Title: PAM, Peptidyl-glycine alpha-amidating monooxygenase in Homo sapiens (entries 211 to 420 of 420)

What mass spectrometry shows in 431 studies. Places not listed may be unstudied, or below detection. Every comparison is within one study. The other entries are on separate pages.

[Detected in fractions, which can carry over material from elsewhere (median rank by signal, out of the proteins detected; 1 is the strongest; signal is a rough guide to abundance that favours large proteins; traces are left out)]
- HEK293 cells, culture medium | rank 70 of 1900 (2 studies, 56 to 85)
- HCC4018 cells, culture medium | rank 75 of 1500 (1 study)
- AsPC-1 cells, culture medium | rank 75 of 1300 (1 study)
- colorectal cancer cell lines, culture medium | rank 150 of 4100 (1 study)
- pancreatic cancer cells, culture medium | rank 86 of 1300 (1 study)
- LN-229 cells, culture medium | rank 33 of 200 (1 study)
- WI-26 fibroblasts, culture medium | rank 120 of 2000 (1 study)
- pancreatic cancer stem cells, culture medium | rank 110 of 1400 (1 study)
- LS1034 cells, culture medium | rank 220 of 5700 (1 study)
- cerebrospinal fluid, depleted of abundant proteins | rank 82 of 750 (3 studies, 72 to 120)
- HCT116 cells, culture medium | rank 150 of 2400 (2 studies, 120 to 180)
- fibroblasts, culture medium | rank 63 of 400 (1 study)
- cerebrospinal fluid, extracellular vesicles | rank 130 of 1300 (1 study)
- HBEC3-KT cells, culture medium | rank 82 of 460 (1 study)
- ASC52telo cells, extracellular vesicles | rank 240 of 3700 (1 study)
- cerebrospinal fluid, bead-enriched fraction | rank 120 of 880 (1 study)
- SW480 cells, culture medium | rank 260 of 3700 (2 studies, 160 to 350)
- iPSC-derived astrocytes, culture medium | rank 240 of 3100 (1 study)
- HT-29 cells, culture medium | rank 220 of 2200 (1 study)
- HCC4006 cells, culture medium | rank 140 of 850 (1 study)
- bronchial epithelial cells, mucus | rank 310 of 4000 (1 study)
- nasal epithelial cells, mucus | rank 310 of 4000 (1 study)
- HBEC34-KT cells, culture medium | rank 180 of 1400 (1 study)
- adipose-derived mesenchymal stromal cells, culture medium | rank 310 of 3700 (2 studies, 230 to 390)
- salivary pellicle, 3-min pellicle | rank 110 of 440 (1 study)
- MDA-MB-231 cells, culture medium | rank 250 of 2300 (4 studies, 30 to 310)
- cancer-associated fibroblasts, culture medium | rank 330 of 4100 (1 study)
- PANC-1 cells, culture medium | rank 210 of 1600 (3 studies, 81 to 480)
- HS-5 cells, culture medium | rank 230 of 1900 (1 study)
- COLO 205 cells, culture medium | rank 250 of 2200 (1 study)
- H3255 cells, culture medium | rank 160 of 840 (1 study)
- salivary pellicle, pellicle | rank 120 of 450 (1 study)
- HCC4011 cells, culture medium | rank 160 of 850 (1 study)
- KM12L4a cells, culture medium | rank 300 of 2700 (1 study)
- RKO cells, culture medium | rank 270 of 2200 (1 study)
- keratinocytes, culture medium | rank 220 of 1400 (2 studies, 120 to 320)
- lung cancer cell lines, culture medium | rank 380 of 4100 (1 study)
- adipose-derived stem cells, culture medium | rank 170 of 700 (1 study)
- SW1573 cells, culture medium | rank 210 of 970 (1 study)
- brain microvascular endothelial cells, extracellular vesicles | rank 320 of 2200 (2 studies, 250 to 400)
- MIA PaCa-2 cells, culture medium | rank 310 of 1900 (2 studies, 210 to 410)
- H1975 cells, culture medium | rank 220 of 920 (2 studies, 130 to 320)
- 1411H cells, culture medium | rank 240 of 990 (1 study)
- adipocytes, culture medium | rank 300 of 1600 (1 study)
- glioblastoma cells, culture medium | rank 390 of 2400 (1 study)
- pancreatic stellate cells, culture medium | rank 290 of 1100 (1 study)
- blood serum, depleted of abundant proteins | rank 280 of 1100 (1 study)
- dental pulp stem cells, culture medium | rank 420 of 2300 (1 study)
- pancreatic cancer cell lines, culture medium | rank 500 of 2900 (2 studies, 370 to 630)
- bronchoalveolar lavage fluid, depleted of abundant proteins | rank 390 of 1700 (1 study)
- H1703 cells, culture medium | rank 320 of 1100 (1 study)
- stem cells from human exfoliated deciduous teeth, culture medium | rank 480 of 2100 (1 study)
- HNSCC cell lines, culture medium | rank 580 of 3000 (1 study)
- SUIT-2 cells, culture medium | rank 460 of 1900 (1 study)
- MCF-7 cells, extracellular vesicles | rank 480 of 2000 (1 study)
- urine, extracellular vesicles | rank 600 of 2800 (2 studies, 430 to 770)
- HUVEC, culture medium | rank 640 of 3100 (1 study)
- HT-29 cells, extracellular vesicles | rank 560 of 2300 (1 study)
- bone marrow mesenchymal stromal cells, culture medium | rank 530 of 1900 (1 study)
- Caco-2 cells, culture medium | rank 580 of 2200 (1 study)
- myotubes, culture medium | rank 670 of 2500 (1 study)
- ARPE-19 cells, late endosomes | rank 660 of 2400 (1 study)
- Man-13 embryonic stem cells, culture medium | rank 650 of 2300 (1 study)
- MDA-MB-468 cells, culture medium | rank 680 of 2400 (1 study)
- BxPC-3 cells, culture medium | rank 740 of 2600 (1 study)
- fibroblasts, organelles | rank 1300 of 6700 (1 study)
- NBL-S cells, plasma membrane | rank 1100 of 4800 (1 study)
- PC-3 cells, membranes | rank 1100 of 4600 (1 study)
- pancreatic ductal adenocarcinoma cells, secretome | rank 920 of 3100 (1 study)
- fibroblasts, organelles (Homo sapiens with Murine respirovirus) | rank 1500 of 6700 (1 study)

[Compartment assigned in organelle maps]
- endoplasmic reticulum (UniProt gives cytoplasmic vesicle and secretory vesicle membrane) | U2OS cells
- golgi apparatus (UniProt gives cytoplasmic vesicle and secretory vesicle membrane) | SGBS adipocytes

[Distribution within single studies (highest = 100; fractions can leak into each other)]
- autonomic ganglia cancer cell lines 100, central nervous system cancer cell lines 72, pleura cancer cell lines 59, kidney cancer cell lines 48, down to haematopoietic and lymphoid cancer cell lines 15
- HCC1569 cells 100, BT-549 cells 78, HCC70 cells 52, HCC1187 cells 33, down to SK-BR-3 cells 24
- BT-549 cells 100, MDA-MB-231 cells 62, SUM185PE cells 57, HCC2157 cells 49, down to MDA-MB-453 cells 32
- right atrium 100, left atrium 44, left ventricle 12
- foreskin fibroblasts 100, embryoid bodies 45, induced pluripotent stem cells 30
- foreskin fibroblasts 100, embryoid bodies 52, embryonic stem cells 40
- foreskin fibroblasts 100, embryoid bodies 43, embryonic stem cells 35
- 697 cells 100, TALL-104 cells 96, NALM-6 cells 95, REH cells 92, down to Kasumi-9 cells 22
- TT cells 100, COR-L24 cells 4, KYSE-270 cells 2, SU.86.86 cells 1
- SK-N-AS cells 100, CAL-33 cells 10, HEK293T cells 9, Jurkat cells 9
- colorectal cancer cell lines culture medium 100, cancer-associated fibroblasts culture medium 79, lung cancer cell lines culture medium 63, pancreatic cancer cell lines culture medium 47
- U2OS cells 100, GAMG cells 40, MCF7 cells 6, RKO cells 6, down to HepG2 cells 2
- NCI-H1975 cells culture medium 100, NCI-H1437 cells culture medium 61, NCI-H23 cells culture medium 6

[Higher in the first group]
- human 1BR3-hTERT immortalized fibroblasts | 6 Gy irradiation (48 h) vs untreated, in PBRM1 knockout cells | 1.4-fold (n=2)
- extracellular vesicles isolated from human amniotic fluid | term vs second trimester gestation | 1.6-fold (n=6)
- primary human intrahepatic cholangiocytes grown in culture | 3 µM Compound X (18 h) vs DMSO vehicle | 1.7-fold (n=3)
- primary human coronary artery endothelial cells cultured for 7 days | 1% O2 vs 20% O2 for 7 days | quantified only in 1% O2 (n=5)
- cultured human cells (FamC set) | Torin plus ATR inhibitor vs Torin alone | 1.6-fold (n=4)
- human neural stem cells differentiated in culture for 14 days vs human neural stem cells in culture | 14 days of differentiation (PBS) vs undifferentiated | 1.8-fold (n=3)
- embryoid bodies differentiated from human hi12 iPSCs vs human hi12 induced pluripotent stem cells | embryoid bodies vs iPSCs | 1.5-fold (n=3)
- human GSC456 glioblastoma stem cells | YRDC knockdown vs control knockdown, both in high threonine medium | 1.4-fold (n=4)
- human HCC827 lung adenocarcinoma cells | gefitinib-resistant HCC827/GR vs parental HCC827 | 2.6-fold (n=3)
- human HEK293 cells | alternative oxidase expression vs none, in COX6B1 knockout cells | 2.4-fold (n=3, technical repeats)
- human HEK293 cells | AOX expression in COX6B1 knockout vs COX6B1 knockout | 2.1-fold (n=3)
- human HEK293T cells | chronic heat stress 39 °C for 1 day vs 37 °C, wild type | 1.6-fold (n=3)
- human HEK293T cells | chronic heat stress 39 °C for 4 days vs 37 °C, wild type | 2.9-fold (n=3)
- human HEK293T cells | chronic heat stress 39 °C for 1 day vs 37 °C, Hsp90α knockout | 1.8-fold (n=3)
- human HEK293T cells | chronic heat stress 39 °C for 4 days vs 37 °C, Hsp90α knockout | 1.9-fold (n=3); this study has 2 more such comparisons
- human Huh7 hepatoma cells | 10 mM FAC vs untreated | 1.7-fold (n=4)
- human Huh7 hepatoma cells | 10 mM FAC with copper vs untreated | 2-fold (n=4)
- human hiPSC-derived Ngn2-induced neurons vs human hiPSCs | Ngn2-induced neurons (18 days) vs hiPSCs | 3-fold (n=2)
- H9 human embryonic stem cells differentiating into induced neurons by NGN2 induction | day 4 vs day 0 of neuronal differentiation | 1.5-fold (n=2)
- H9 human embryonic stem cells differentiating into induced neurons by NGN2 induction | day 6 vs day 0 of neuronal differentiation | 1.5-fold (n=2)
- H9 human embryonic stem cells differentiating into induced neurons by NGN2 induction | day 8 vs day 0 of neuronal differentiation | 1.7-fold (n=2)
- H9 human embryonic stem cells differentiating into induced neurons by NGN2 induction | day 10 vs day 0 of neuronal differentiation | 2.2-fold (n=2)
- H9 human embryonic stem cells differentiating into induced neurons by NGN2 induction | day 12 vs day 0 of neuronal differentiation | 1.9-fold (n=2)
- human iPSC-derived cells carrying doxycycline-inducible NGN2, cultured feeder-free | day 7 of neuronal induction vs undifferentiated iPSCs | 12-fold (n=3)
- human iPSC-derived cells carrying doxycycline-inducible NGN2, cultured feeder-free | day 14 of neuronal induction vs undifferentiated iPSCs | 14-fold (n=3)
- human iPSC-derived cardiomyocytes | day 60 vs day 5 of maturation, wild type | 38-fold (n=3)
- human iPSC-derived cardiomyocytes | day 60 vs day 5 of maturation, cTnC D65A mutant | 13-fold (n=3)
- human iPSC-derived endothelial cells vs human induced pluripotent stem cells | iPSC-derived endothelial cells (day 21) vs undifferentiated iPSCs | 3.4-fold (n=3)
- human induced pluripotent stem cells differentiated into keratinocytes in culture | day 17 of differentiation vs day 0 | 1.9-fold (n=5)
- human iPSC-derived macrophages (KOLF2 line) differentiated in culture | LPS (24 h) vs unstimulated | 2-fold (n=3)
- human MDA-MB-231 breast cancer cells | palbociclib (7 days) vs DMSO, in serum-containing medium | 2.9-fold (n=2)
- human MDA-MB-231 breast cancer cells | palbociclib (7 days) vs DMSO, serum-free medium for the last 24 h | 2.1-fold (n=3)
- serum-free culture medium of human MDA-MB-231 breast cancer cells | palbociclib (7 days) vs DMSO | 1.4-fold (n=3)
- human NCI-H510 small cell lung cancer cells with doxycycline-inducible ONECUT2 | ONECUT2 induction with doxycycline vs uninduced | 4.9-fold (n=4)
- human OCI-Ly18 diffuse large B cell lymphoma cells | EZH2 inhibitor vs DMSO | quantified only in EZH2 inhibitor (n=4)
- human OCI-Ly18 diffuse large B cell lymphoma cells | DOT1L inhibitor plus EZH2 inhibitor vs DMSO | quantified only in Combination (n=4)
- human PANC-1 pancreatic cancer cells | RMC-7977 (168 h) vs DMSO | 2.2-fold (n=3)
- human PC3 prostate cancer cells vs human RWPE-1 benign prostate epithelial cells | PC3 prostate cancer cells vs benign RWPE-1 cells, both in MEM | 1.7-fold (n=3)
- laser-microdissected cells from formalin-fixed prostate tissue of a patient with signet ring cell carcinoma | signet ring carcinoma cells vs non-cancerous epithelial cells | 4.2-fold (n=3)
- human ReNcell neural stem cells differentiated into neurons | day 18 vs day 0 of neuronal induction, 2D culture | 1.5-fold (n=2)
- human SH-SY5Y neuroblastoma cells | heterozygous USP7 knockout vs wild type, undifferentiated | 2.1-fold (n=3)
- human SH-SY5Y neuroblastoma cells | differentiated vs undifferentiated, wild type | 2.1-fold (n=3)
- human SH-SY5Y neuroblastoma cells | FT671 vs DMSO, undifferentiated | 2.3-fold (n=3)
- human SH-SY5Y neuroblastoma cells | retinoic acid in 10% FBS for 6 days vs undifferentiated | 2.4-fold (n=3)
- human SH-SY5Y neuroblastoma cells | retinoic acid in 3% FBS for 6 days vs undifferentiated | 2.5-fold (n=3)
- human SH-SY5Y neuroblastoma cells | retinoic acid then retinoic acid plus TPA in 3% FBS for 6 days vs undifferentiated | 1.7-fold (n=3)
- sputum of adults and adolescents | primary ciliary dyskinesia vs cystic fibrosis before therapy | 2.1-fold (n=29)
- human UM-Chor1 chordoma cells expressing Cas9 | TBXT-inhibiting DARPin D4 vs control DARPin E3_5, both with IGFBP3 knockout | 2-fold (n=3)

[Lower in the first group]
- human 22Rv1 prostate cancer cells vs human RWPE-1 benign prostate epithelial cells | 22Rv1 prostate cancer cells vs benign RWPE-1 cells, both in MEM | quantified only in RWPE-1 MEM (n=3)
- differentiated polarized monolayers of human ARPE-19 cells | LPS (24 h) vs untreated | 1.4-fold (n=3)
- culture medium of human articular cartilage explants | inflammatory cytokines (TNF-alpha, IL-6, sIL-6R) vs untreated | 6.9-fold (n=3, technical repeats)
- human Calu-3 lung adenocarcinoma cells | alpha variant SARS-CoV-2 (3 days) vs not infected | 1.5-fold (n=3)
- human Calu-3 lung adenocarcinoma cells | alpha variant SARS-CoV-2 (7 days) vs not infected | 1.4-fold (n=3)
- human clear cell renal cell carcinoma (ccRCC) cell line cells | STBD1 siRNA knockdown vs control siRNA | 1.5-fold (n=3)
- cerebrospinal fluid from human patients | subarachnoid hemorrhage vs control | 1.6-fold (n=4)
- human gingival fibroblasts cultured in vitro | HSV-1 infection 36 h vs 0 h | 2-fold (n=3)
- human gingival fibroblasts cultured in vitro | HSV-1 infection 48 h vs 0 h | 1.9-fold (n=3)
- human gingival fibroblasts cultured in vitro | HSV-1 infection 72 h vs 0 h | 1.8-fold (n=3)
- human HEK293 cells | BI03058451 (1 µM, 24 h) vs DMSO | 1.6-fold (n=3)
- human HEK293 cells | cycloheximide (100 µg/ml, 24 h) vs DMSO | 1.5-fold (n=3)
- human HEK293 cells | CC-885 (1 µM, 24 h) vs DMSO | 1.5-fold (n=3)
- human HEK293 wild-type cells | hypoxia (1% O2, 1 week) vs normoxia (21% O2) | 2.3-fold (n=3)
- human HEK cells with inducible His-tagged SPG7 | doxycycline-induced SPG7 E409Q vs uninduced (DMSO) | 1.5-fold (n=5)
- human HFF-1 foreskin fibroblasts | HCMV infection (72 h) vs mock, in ZAP knockout cells | 1.9-fold (n=4)
- human HMC3 microglial cells | narciclasine (24 h) vs DMSO | 1.6-fold (n=3)
- proliferative early-passage human IMR90 lung fibroblasts | hydrogen peroxide (2 h, lysed 24 h later) vs untreated | 1.5-fold (n=3)
- H9 human embryonic stem cells differentiating into induced neurons by NGN2 induction | day 1 vs day 0 of neuronal differentiation | 1.6-fold (n=2)
- human iPSC-derived (KOLF2.1J) neurons differentiated for 21 days | H1N1 (MOI 5, 5 days) vs mock infection | 1.6-fold (n=3)
- culture medium of human kidney PDGFRβ+ mesenchymal cells | TGF-β1 (48 h) vs untreated | 1.3-fold (n=3)
- culture medium of human kidney PDGFRβ+ mesenchymal cells | TGF-β1 (72 h) vs untreated | 1.4-fold (n=3)
- immortalized human KM155C25 skeletal muscle satellite cells | differentiation day 1 (24 h) vs proliferating myoblasts (day -1) | 1.6-fold (n=3)
- immortalized human KM155C25 skeletal muscle satellite cells | differentiation day 2 (48 h) vs proliferating myoblasts (day -1) | 1.5-fold (n=3)
- immortalized human KM155C25 skeletal muscle satellite cells | differentiation day 3 (72 h) vs proliferating myoblasts (day -1) | 1.3-fold (n=3)
- human NCI-H1944 lung adenocarcinoma cells | IFN-γ (48 h) vs no IFN-γ, both with negative control siRNA | 1.5-fold (n=3)
- human high-grade serous ovarian cancer cells | MEK inhibitor (72 h) vs DMSO | quantified only in DMSO (n=3)
- human PC-3 prostate cancer cells | β-boswellic acid (50 µM, 48 h) vs untreated | 1.9-fold (n=3)
- human RD embryonal rhabdomyosarcoma cells | STAU1 knockdown vs control | 3-fold (n=3)
- human induced pluripotent stem cell-derived retinal pigment epithelium monolayers | 12 h after enzymatic dissociation vs undissociated monolayer | 1.5-fold (n=3)
- human induced pluripotent stem cell-derived retinal pigment epithelium monolayers | 48 h after enzymatic dissociation vs undissociated monolayer | 1.4-fold (n=3)
- in vitro differentiated human SGBS adipocytes | rosiglitazone vs DMSO (8 days) | 1.6-fold (n=3)
- human SH-SY5Y neuroblastoma cells | differentiation for 10 days vs undifferentiated, wild type | 2.1-fold (n=3)
- human SK-N-BE2 neuroblastoma cells | VZV infection (48 h) vs uninfected | 1.6-fold (n=12)
- human SW1222 colorectal cancer cells | acidic pH 6.4 vs pH 7.4, both in hypoxia | 1.5-fold (n=3)
- PMA-differentiated human THP-1 macrophages | MVA infection (4 h) vs mock-infected (4 h) | 2.7-fold (n=2)
- PMA-differentiated human THP-1 macrophages | MVA infection (12 h) vs mock-infected (12 h) | 6-fold (n=2)
- PMA-differentiated human THP-1 macrophages | MVA infection with cytosine arabinoside (12 h) vs mock-infected (12 h) | 5.7-fold (n=2)
- PMA-differentiated human THP-1 macrophages | heat-inactivated MVA (12 h) vs mock-infected (12 h) | 1.6-fold (n=2)
- human U251 glioblastoma cells under continuous temozolomide treatment | temozolomide for 3 days vs untreated | 1.7-fold (n=5)
- human U251 glioblastoma cells under continuous temozolomide treatment | temozolomide for 6 days vs untreated | 2-fold (n=5)
- human U-2 OS osteosarcoma cells | CPSF6 knockdown vs non-silencing control, both at 37 °C | 1.6-fold (n=4)
- human U-2 OS osteosarcoma cells | 32 °C vs 37 °C in non-silencing control cells | 2.7-fold (n=4)
- human U-2 OS osteosarcoma cells | 32 °C vs 37 °C in CPSF6 knockdown cells | 1.6-fold (n=4)
- chromatin fraction of human U2OS cells | H2O2 (60 min) vs untreated | quantified only in untreated (n=4)

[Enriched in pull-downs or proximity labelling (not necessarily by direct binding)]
- newly synthesized proteins enriched by click chemistry from culture medium of human A375 melanoma cells | AHA-labeled newly synthesized protein enrichment vs methionine-only negative control, both untreated | quantified only in AHA control (n=4)
- culture medium of human 293T cells | biotinylated glycoproteins vs non-biotinylated background, parental cells | 5.8-fold (n=4)
- culture medium of human 293T cells | biotinylated glycoproteins vs non-biotinylated background, TECPR2 mutant cells | 3.1-fold (n=4)

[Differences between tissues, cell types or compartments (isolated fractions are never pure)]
- Homo sapiens | embryonal carcinoma cells vs foreskin fibroblasts | quantified only in Fibroblasts (n=3)
- extracellular vesicles isolated by density gradient from postmortem brain tissue of individuals with Alzheimer's disease | density fraction 4 (endo-lysosomal-enriched EVs) vs fraction 1 (plasma membrane-enriched EVs) | 2.2-fold higher (n=8)
- extracellular vesicles isolated by density gradient from postmortem brain tissue of individuals with Alzheimer's disease | density fraction 7 (mitochondria-enriched EVs) vs fraction 4 (endo-lysosomal-enriched EVs) | 2.5-fold lower (n=8)
- Homo sapiens culture medium | CAF secretome vs colorectal cancer cell secretome | 1.6-fold lower (n=9)
- Homo sapiens cardiac progenitor cells extracellular vesicles | P1 subpopulation vs unfractionated bulk sEVs | 3.7-fold lower (n=4)
- Homo sapiens cardiac progenitor cells extracellular vesicles | P2 subpopulation vs unfractionated bulk sEVs | 3.1-fold lower (n=4)
- cortical brain tissue of healthy adult humans | isolated cerebral vessels vs bulk cortical tissue | 2.1-fold lower (n=4)
- Homo sapiens | cultured fibroblasts vs cultured keratinocytes | quantified only in fibroblasts (n=5)
- conditioned medium of human DiFi colorectal cancer cells | supermeres vs extracellular vesicle pellet, 2D culture | quantified only in Supermere 2D (n=3)
- conditioned medium of human DiFi colorectal cancer cells | supermeres vs extracellular vesicle pellet, 3D culture | 18-fold higher (n=3)
- Homo sapiens | embryonic stem cells vs foreskin fibroblasts | quantified only in Fibroblasts (n=3)
- Homo sapiens | fibroblasts vs iPSCs | 3.4-fold higher (n=3)
- Homo sapiens | foreskin fibroblasts vs H9 embryonic stem cells | 2.4-fold higher (n=3)
- Homo sapiens | foreskin fibroblasts vs HS980 embryonic stem cells | 2.8-fold higher (n=3)
- Homo sapiens | HT-29 cells vs iPSCs | 2.6-fold higher (n=3)
- human heart tissue biopsies from patients undergoing mitral valve surgery | left atrium vs left ventricle | 3.6-fold higher (n=3)
- Homo sapiens | islets vs exocrine tissue, non-pregnant | 19-fold higher (n=6)
- Homo sapiens | tumor cell compartment vs stroma compartment, primary tumor | 5.1-fold higher (n=12)

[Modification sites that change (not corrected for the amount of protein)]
- K916 ubiquitylation (GlyGly on lysine) (P19021): left atrial appendage tissue of patients undergoing cardiac valve surgery | atrial fibrillation vs sinus rhythm | 2-fold higher (n=3)
- S929 phosphorylation (P19021): human RPE1 epithelial cells | DYRK1B-SFB overexpression (doxycycline, 36 h) vs DYRK1B control line | 2.5-fold higher (n=2)
- S942 phosphorylation (P19021): human OVCAR5 ovarian cancer cells | cisplatin for 24 h vs untreated, V5-CT45 cells | quantified only in CT45 cisplatin 24h (n=4)
- S942 phosphorylation (P19021): orthotopic xenograft tumours of human HPAF-II pancreatic cancer cells in NSG mice | ETC-159 (56 h) vs vehicle | 2.1-fold lower (n=5)
- S942 and/or S946 phosphorylation (P19021): human foreskin fibroblast HFF-1 cells | monkeypox virus infection (24 h) vs mock | 1.5-fold lower (n=5)
- S946 phosphorylation (P19021): human 59M ovarian cancer cells | carboplatin vs untreated, control siRNA | 6.5-fold lower (n=4)
- S946 phosphorylation (P19021): human NCI-H358 lung cancer cells | MRTX1257 (72 h) vs DMSO | 3-fold higher (n=4)
- S946 phosphorylation (P19021): human pancreatic ductal adenocarcinoma cells | copanlisib plus subasumstat (24 h) vs vehicle control (24 h) | 2.1-fold higher (n=3)
- S946 phosphorylation (P19021): human pluripotent stem cells differentiating into cerebral organoids | 1 day vs 0 min of differentiation | 1.6-fold higher (n=4)
- S946 phosphorylation (P19021): human SW837 colorectal cancer cells | MRTX1257 (72 h) vs DMSO | 1.8-fold lower (n=4)
- S946 phosphorylation (P19021): orthotopic xenograft tumours of human HPAF-II pancreatic cancer cells in NSG mice | ETC-159 (56 h) vs vehicle | 2.1-fold lower (n=5)